## PLEKHA5, Pleckstrin homology domain containing A5, Chlorocebus sabaeus

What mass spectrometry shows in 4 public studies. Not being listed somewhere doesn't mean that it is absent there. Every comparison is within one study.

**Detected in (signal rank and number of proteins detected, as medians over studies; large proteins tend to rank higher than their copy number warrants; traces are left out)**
Vero E6 cells (Chlorocebus sabaeus with Severe acute respiratory syndrome coronavirus 2) | #1500 of 4400 (3 studies, 1100 to 3100)
Vero E6 cells | #2100 of 5100 (2 studies, 1300 to 2900)
COS-7 cells | #5200 of 7900 (1 study)